**Caenorhabditis elegans nab-1, Neurabin-1**

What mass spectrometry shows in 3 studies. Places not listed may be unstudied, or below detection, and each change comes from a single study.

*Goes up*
- ufd-3 mutant vs wild type, in whole Caenorhabditis elegans worms: 8.9× (n=3)
- metformin (100 mM) vs untreated, in wild-type worms, in whole wild-type Caenorhabditis elegans worms grown on E. coli: 1.7× (n=3)

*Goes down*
- UV-B (60 mJ/cm2, 6 h) vs mock treatment, in whole L1 larvae of Caenorhabditis elegans lin-52(n771) mutants: 2.3× (n=5)